**Haloferax volcanii HVO_1377 UPF0145 family protein**

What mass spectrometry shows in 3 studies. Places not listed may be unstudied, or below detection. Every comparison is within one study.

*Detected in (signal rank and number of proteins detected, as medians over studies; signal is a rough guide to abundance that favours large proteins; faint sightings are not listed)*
cultured cells  rank 720 of 2100 (2 studies, 550 to 890)

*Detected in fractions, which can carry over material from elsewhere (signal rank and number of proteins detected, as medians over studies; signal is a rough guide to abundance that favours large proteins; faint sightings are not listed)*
cultured cells, membranes  rank 310 of 2200 (1 study)
cultured cells, soluble fraction  rank 320 of 2200 (1 study)